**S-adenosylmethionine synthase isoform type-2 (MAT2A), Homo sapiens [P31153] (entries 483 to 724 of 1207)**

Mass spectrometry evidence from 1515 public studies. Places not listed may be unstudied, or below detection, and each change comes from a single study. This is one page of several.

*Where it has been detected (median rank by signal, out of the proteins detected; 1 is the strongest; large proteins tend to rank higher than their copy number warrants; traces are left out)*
CHLA-266 cells: rank 630 of 2700 (1 study)
colorectal tumor: rank 760 of 4000 (5 studies, 340 to 1400)
bronchial epithelial cells: rank 720 of 3600 (2 studies, 690 to 760)
OE19 cells: rank 680 of 3200 (1 study)
SW1710 cells: rank 600 of 2500 (1 study)
OCI-Ly1 cells: rank 1100 of 7900 (1 study)
MKL-1 cells (Homo sapiens with Merkel cell polyomavirus): rank 760 of 3900 (1 study)
dorsolateral prefrontal cortex: rank 650 of 2800 (1 study)
HFFF-TERT fibroblasts (Homo sapiens with Vaccinia virus): rank 1000 of 6900 (2 studies, 990 to 1000)
ERα-CALUX cells: rank 840 of 4700 (1 study)
skin fibroblasts: rank 780 of 4100 (9 studies, middle half 590 to 820)
Hs 766T cells: rank 640 of 2700 (1 study)
T47D cells: rank 800 of 4300 (8 studies, middle half 720 to 1100)
HFFF-TERT fibroblasts: rank 1000 of 6900 (2 studies, 980 to 1100)
HFF-1 cells (Homo sapiens with Human betaherpesvirus 5): rank 880 of 5100 (1 study)
LNCaP cells: rank 950 of 6000 (7 studies, 470 to 1600)
MCF7 cells: rank 800 of 4200 (36 studies, middle half 540 to 1000)
iPSC-derived midbrain progenitor cells: rank 1000 of 6700 (1 study)
HFE cells: rank 500 of 1700 (1 study)
meibomian gland carcinoma cells: rank 760 of 3800 (1 study)
liver: rank 850 of 4700 (21 studies, middle half 450 to 1200)
NUGC cells: rank 590 of 2200 (1 study)
Huh7 cells (Homo sapiens with MERS coronavirus): rank 1000 of 6900 (1 study)
HPAC cells: rank 810 of 4300 (2 studies, 710 to 910)
induced regulatory T cells: rank 730 of 3500 (1 study)
kidney: rank 680 of 3000 (9 studies, middle half 520 to 780)
thyroid gland: rank 790 of 4000 (3 studies, 690 to 960)
NCI-H929 cells: rank 1200 of 8500 (1 study)
HepG2 cells: rank 970 of 6000 (20 studies, middle half 710 to 1400)
upper respiratory tract swabs (Homo sapiens with Severe acute respiratory syndrome coronavirus 2): rank 440 of 1200 (1 study)
iPSC-derived cardiomyocytes: rank 860 of 4600 (8 studies, middle half 750 to 1300)
temporal lobe: rank 770 of 3800 (1 study)
bone marrow plasma cells: rank 790 of 3900 (1 study)
Hs 578T cells: rank 950 of 5600 (2 studies, 560 to 1300)
iPSC-derived midbrain dopaminergic neurons: rank 1000 of 6800 (2 studies, 810 to 1300)
iPSC-derived macrophages: rank 860 of 4500 (4 studies, 550 to 1800)
pancreatic cancer cell lines: rank 760 of 3500 (1 study)
Panc 10.05 cells: rank 940 of 5500 (1 study)
BeWo b30 cells: rank 810 of 4000 (1 study)
BT12 cells: rank 620 of 2400 (1 study)
HFFF2 cells: rank 1100 of 6700 (1 study)
lymphoblastoid cells: rank 770 of 3600 (2 studies, 710 to 830)
WI-38 cells: rank 650 of 2500 (1 study)
hippocampus: rank 830 of 4100 (4 studies, 690 to 890)
monocyte-derived macrophages: rank 810 of 3900 (10 studies, middle half 660 to 1100)
Huh-7 Lunet cells: rank 670 of 2700 (1 study)
parietal cortex: rank 790 of 3700 (1 study)
pancreatic ductal adenocarcinoma cells: rank 490 of 1400 (1 study)
olfactory bulb: rank 720 of 3000 (2 studies, 700 to 740)
colon organoids: rank 750 of 3300 (3 studies, 680 to 820)
SK-N-SH cells: rank 750 of 3300 (1 study)
SK-N-SH cells (Homo sapiens with Japanese encephalitis virus): rank 740 of 3200 (1 study)
breast tumor: rank 740 of 3200 (9 studies, middle half 570 to 890)
uterine fluid: rank 640 of 2400 (1 study)
colon: rank 860 of 4300 (9 studies, middle half 800 to 1200)
SCC-25 cells: rank 750 of 3300 (1 study)
bone marrow mesenchymal stromal cells: rank 920 of 4800 (2 studies, 910 to 920)
NCI-H838 cells: rank 740 of 3100 (1 study)
stem cell-derived islets: rank 910 of 4700 (1 study)
peripheral blood mononuclear cells: rank 1000 of 5900 (5 studies, 830 to 1200)
myoblasts (Homo sapiens with Zika virus): rank 760 of 3300 (1 study)
chronic lymphocytic leukemia cells: rank 820 of 3800 (3 studies, 780 to 1200)
granulosa cells: rank 840 of 4000 (4 studies, 720 to 1600)
ARPE-19 cells: rank 1100 of 6600 (2 studies)
medulla oblongata: rank 720 of 2900 (1 study)
skin-derived mast cells: rank 850 of 4100 (1 study)
high-grade glioma: rank 800 of 3500 (2 studies, 450 to 1100)
SK-MEL-239 cells: rank 930 of 4700 (1 study)
HPDE cells: rank 680 of 2500 (1 study)
UMRC-2 cells: rank 670 of 2400 (1 study)
induced neurons: rank 1000 of 5900 (5 studies, 850 to 1300)
MDA-MB-231-LM2 cells: rank 1000 of 5600 (1 study)
tonsil: rank 820 of 3600 (2 studies, 710 to 940)
stem cell-derived cardiomyocyte aggregates: rank 870 of 4000 (1 study)
cardiac organoids: rank 1000 of 5200 (2 studies, 880 to 1100)
Huh1 cells: rank 1100 of 5900 (2 studies, 660 to 1500)
RMG-1 cells: rank 700 of 2500 (1 study)
iPSC-derived neural stem cells: rank 540 of 1500 (1 study)
cytotrophoblast progenitor cells: rank 750 of 2900 (1 study)
urinary bladder: rank 940 of 4600 (1 study)
type 1 skeletal muscle fibers: rank 610 of 1900 (1 study)
JJN-3 cells: rank 1300 of 8400 (1 study)
adipose-derived stem cells: rank 780 of 3100 (1 study)
enteroids: rank 1100 of 6300 (1 study)
dermis: rank 710 of 2500 (2 studies, 560 to 850)
cerebellar cortex: rank 540 of 1500 (1 study)
HK-2 cells: rank 960 of 4600 (2 studies, 460 to 1500)
lens: rank 420 of 880 (2 studies, 380 to 450)
intermediate monocytes: rank 910 of 4100 (1 study)
AML blasts: rank 1000 of 5000 (1 study)
dermal fibroblasts: rank 1000 of 5300 (10 studies, middle half 710 to 1100)
Purkinje cells: rank 830 of 3400 (1 study)
LNCaP-abl cells: rank 620 of 1900 (1 study)
transplanted colon organoids: rank 980 of 4700 (1 study)
AsPC-1 cells: rank 900 of 4000 (3 studies, 650 to 940)
macrophages: rank 860 of 3600 (2 studies, 380 to 1300)
Caco-2 cells: rank 960 of 4500 (7 studies, 260 to 2900)
sperm: rank 830 of 3300 (8 studies, middle half 670 to 1100)
cardiac fibroblasts: rank 820 of 3200 (2 studies, 740 to 900)
gingival fibroblasts (Homo sapiens with Human alphaherpesvirus 1): rank 1000 of 5200 (1 study)
SiHa cells: rank 550 of 1400 (1 study)
lateral ganglionic eminence: rank 410 of 770 (1 study)
MDA-MB-435 cells: rank 660 of 2000 (1 study)
WaGa cells (Homo sapiens with Merkel cell polyomavirus): rank 950 of 4200 (1 study)
H226 cells: rank 820 of 3100 (1 study)
low-density neutrophils: rank 840 of 3200 (1 study)
VCaP cells: rank 1200 of 6300 (2 studies, 910 to 1400)
HMC3 cells: rank 1300 of 8100 (2 studies, 630 to 2000)
pelvis: rank 1100 of 5400 (1 study)
exocrine pancreas parenchyma: rank 740 of 2500 (1 study)
HFF-1 cells (Homo sapiens with Monkeypox virus): rank 820 of 3000 (1 study)
hepatic progenitor cells: rank 870 of 3400 (1 study)
BxPC-3 cells: rank 860 of 3300 (3 studies, 780 to 870)
naive B cells: rank 860 of 3300 (2 studies, 680 to 1000)
diffuse intrinsic pontine glioma cells: rank 760 of 2600 (1 study)
RT-112 cells: rank 760 of 2600 (2 studies, 640 to 880)
bone marrow mesenchymal progenitor cells: rank 880 of 3500 (1 study)
glomeruli: rank 880 of 3400 (2 studies, 430 to 1300)
iPSC-derived neural stem cells (Homo sapiens with Dengue virus): rank 580 of 1500 (1 study)
bone marrow stromal cells: rank 800 of 2800 (2 studies, 660 to 940)
ascending colon: rank 720 of 2300 (1 study)
brown adipocytes: rank 840 of 3100 (1 study)
BT-20 cells: rank 1200 of 6000 (2 studies, 570 to 1800)
H1975 cells: rank 840 of 3000 (1 study)
dermal interstitial fluid: rank 550 of 1300 (1 study)
organotypic epidermis: rank 1300 of 6700 (1 study)
type 2 skeletal muscle fibers: rank 670 of 1900 (1 study)
Caki-1 cells: rank 640 of 1700 (2 studies, 620 to 660)
HFFF-TERT fibroblasts (Homo sapiens with Human betaherpesvirus 5): rank 1300 of 7000 (2 studies, 730 to 1800)
foreskin fibroblasts: rank 850 of 3000 (3 studies, 830 to 1300)
small airway: rank 800 of 2600 (1 study)
ileum: rank 920 of 3500 (1 study)
occipital cortex: rank 960 of 3800 (1 study)
Hs68 cells: rank 530 of 1200 (1 study)
dorsal subventricular zone: rank 430 of 770 (1 study)
Merkel cell carcinoma xenograft tumor (Homo sapiens with Mus musculus): rank 1600 of 11000 (1 study)
HMEC-1 cells: rank 900 of 3300 (1 study)
EBC-1 cells: rank 1100 of 5000 (2 studies, 510 to 1700)
MEL202 R625G-DEG cells: rank 1400 of 7900 (1 study)
nasal secretions: rank 590 of 1400 (1 study)
naive T cells: rank 1200 of 5400 (1 study)
seminal plasma: rank 440 of 780 (1 study)
hepatocyte-like cells: rank 910 of 3300 (1 study)
olfactory mucosa: rank 920 of 3300 (1 study)
PL45 cells: rank 800 of 2500 (1 study)
brain parenchyma: rank 380 of 570 (1 study)
QH cells: rank 960 of 3500 (1 study)
retina: rank 1000 of 4100 (2 studies, 930 to 1100)
3D bone model: rank 930 of 3300 (1 study)
vertebra: rank 1200 of 5700 (1 study)
UPMM3 cells: rank 910 of 3200 (1 study)
hCMEC/D3 cells: rank 1200 of 5500 (2 studies, 580 to 1800)
esophageal epithelium: rank 810 of 2500 (1 study)
epithelial cells: rank 870 of 2900 (1 study)
H1688 cells: rank 760 of 2200 (1 study)
circulating osteoprogenitor cells: rank 870 of 2900 (1 study)
Tig120 fibroblasts: rank 960 of 3500 (1 study)
PeTa cells: rank 990 of 3700 (1 study)
adipocytes: rank 1000 of 3700 (2 studies, 760 to 1200)
podocytes: rank 850 of 2700 (2 studies, 840 to 860)
NCI-H660 cells: rank 1600 of 9500 (1 study)
CD8+ T cell clones: rank 880 of 2800 (1 study)
medial ganglionic eminence: rank 460 of 760 (1 study)
valve interstitial cells: rank 1400 of 7600 (1 study)
cortical plate: rank 840 of 2600 (1 study)
red blood cells: rank 460 of 760 (1 study)
peripheral blood leukemia cells: rank 1300 of 5600 (3 studies, 980 to 1400)
LM2 cells: rank 1400 of 7400 (1 study)
HEK293T cells (Homo sapiens with Human immunodeficiency virus 2): rank 480 of 820 (1 study)
epithelium overlying fibroblastic foci: rank 840 of 2500 (1 study)
right atrium: rank 1200 of 5200 (2 studies)
SU.86.86 cells: rank 1500 of 7900 (1 study)
H292 cells: rank 690 of 1700 (1 study)
COR-L24 cells: rank 1600 of 8500 (1 study)
left atrium: rank 1200 of 5300 (1 study)
K029A cells: rank 1400 of 6600 (1 study)
451Lu cells: rank 1100 of 4000 (1 study)
BPH1 cells: rank 680 of 1600 (1 study)
CFPAC-1 cells: rank 820 of 2300 (1 study)
iPSC-derived dopaminergic neurons: rank 1600 of 8800 (1 study)
MKN45 cells: rank 850 of 2400 (1 study)
skin organoid epidermis: rank 1400 of 7100 (1 study)
pleura: rank 1300 of 5500 (1 study)
fibroblasts (Homo sapiens with Murine respirovirus): rank 1500 of 7300 (1 study)
retinal pigment epithelium: rank 1500 of 7100 (1 study)
THP-1 macrophages (Homo sapiens with Vaccinia virus): rank 1500 of 7200 (1 study)
cortical neurons: rank 800 of 2200 (1 study)
PEO1 cells: rank 1400 of 6300 (1 study)
Huh7 cells (Homo sapiens with Zika virus): rank 740 of 1800 (1 study)
amygdala: rank 720 of 1700 (1 study)
tear fluid: rank 900 of 2700 (6 studies, 260 to 1100)
intervertebral disc (Homo sapiens with Mycobacterium tuberculosis): rank 650 of 1400 (1 study)
lung: rank 1000 of 3400 (9 studies, middle half 980 to 1300)
heart left ventricle: rank 1100 of 4300 (4 studies, 740 to 1200)
TT cells: rank 1600 of 8100 (1 study)
SK-BR-3 cells: rank 1300 of 5600 (3 studies, 730 to 1500)
placenta: rank 790 of 2100 (2 studies, 740 to 850)
iPSC-derived neural stem cells (Homo sapiens with Zika virus): rank 680 of 1500 (1 study)
HCT-15 cells: rank 1300 of 5900 (2 studies, 390 to 2300)
Huh7 cells (Homo sapiens with Poliovirus): rank 750 of 1800 (1 study)
OMM2.3 cells: rank 1000 of 3300 (1 study)
carotid artery: rank 820 of 2200 (1 study)
spleen: rank 1000 of 3200 (1 study)
prostate cancer organoids: rank 1500 of 7100 (1 study)
lung tumor: rank 1200 of 4700 (5 studies, 940 to 2000)
alveolar type 2 epithelial cells: rank 910 of 2600 (1 study)
SUIT-2.028 cells: rank 750 of 1700 (1 study)
aortic valve: rank 1100 of 3800 (1 study)
iris: rank 950 of 2800 (1 study)
jejunal enteroids: rank 1500 of 6700 (1 study)
coronary artery smooth muscle cells: rank 1100 of 3600 (2 studies, 1000 to 1200)
ocular surface: rank 720 of 1600 (1 study)
proximal colon: rank 720 of 1600 (1 study)
thoracic aorta: rank 1500 of 6800 (1 study)
dermal microvascular endothelial cells: rank 1500 of 6700 (2 studies, 380 to 2600)
2-cell embryo: rank 1400 of 6100 (1 study)
testis: rank 1100 of 3900 (2 studies, 900 to 1400)
honeycomb cyst airway: rank 1100 of 3500 (1 study)
small intestine epithelium: rank 540 of 890 (1 study)
NCI-H23 cells: rank 1300 of 5400 (2 studies, 650 to 2000)
mitral valve: rank 1000 of 3000 (1 study)
memory T cells: rank 1400 of 5500 (1 study)
low-grade serous ovarian cancer cells: rank 1100 of 3400 (1 study)
stratum corneum: rank 1100 of 3500 (1 study)
left ventricle: rank 1300 of 5000 (5 studies, 1100 to 1800)
iPSC-derived astrocytes: rank 1500 of 6800 (4 studies, 410 to 2500)
lymph node: rank 830 of 2000 (1 study)
cardiac microtissue: rank 1100 of 3300 (1 study)
CD8+ T cells: rank 900 of 2400 (4 studies, 150 to 1200)
umbilical cord blood: rank 870 of 2200 (1 study)
duodenum: rank 640 of 1200 (1 study)
heart: rank 1000 of 3100 (4 studies, 940 to 1700)
breast: rank 1200 of 4200 (4 studies, 790 to 1300)
metastatic pancreatic ductal adenocarcinoma tumor: rank 1600 of 7000 (1 study)
bile: rank 850 of 2000 (2 studies, 770 to 930)
jejunal enterocytes: rank 1500 of 6200 (1 study)
iPSC-derived skeletal muscle cells: rank 640 of 1200 (1 study)
pancreatic β-like cell spheroids: rank 920 of 2400 (1 study)
jejunal mucosa: rank 1500 of 6400 (1 study)
skin: rank 1100 of 3400 (10 studies, middle half 810 to 1400)
UPMM2 cells: rank 1000 of 3000 (1 study)
distal colon: rank 760 of 1600 (1 study)